Triticum aestivum LOC123123169 40S ribosomal protein S18

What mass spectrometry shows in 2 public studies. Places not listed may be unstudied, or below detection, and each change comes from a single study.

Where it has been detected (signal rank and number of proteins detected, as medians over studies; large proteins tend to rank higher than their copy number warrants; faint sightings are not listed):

root; no. 890 of 6100 (1 study)
leaf; no. 740 of 4100 (1 study)

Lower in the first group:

drought (20% PEG-6000, 8 days) vs control, in leaves of hydroponically grown wheat seedlings (cultivar Leningradskaya 6): 1.3-fold (n=3)